SAUSA300_2358 (ABC transporter, permease protein), Staphylococcus aureus

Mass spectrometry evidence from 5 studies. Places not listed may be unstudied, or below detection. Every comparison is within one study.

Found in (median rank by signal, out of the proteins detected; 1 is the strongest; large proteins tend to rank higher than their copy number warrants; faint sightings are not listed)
* cultured cells	rank 560 of 1500 (5 studies, 200 to 1100)

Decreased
* 16 h vs 3 h of growth [cells of Staphylococcus aureus USA300 LAC grown in TSB]: 2-fold (n=4)
* 6 h vs 3 h of growth [secreted proteins from Staphylococcus aureus USA300 LAC cultures grown in TSB]: 5.1-fold (n=4)
* 16 h vs 3 h of growth [secreted proteins from Staphylococcus aureus USA300 LAC cultures grown in TSB]: 2.7-fold (n=4)
* cefazolin (16 µg/mL) vs untreated [Staphylococcus aureus USA300 JE2 cultures in BHI broth]: 1.7-fold (n=3)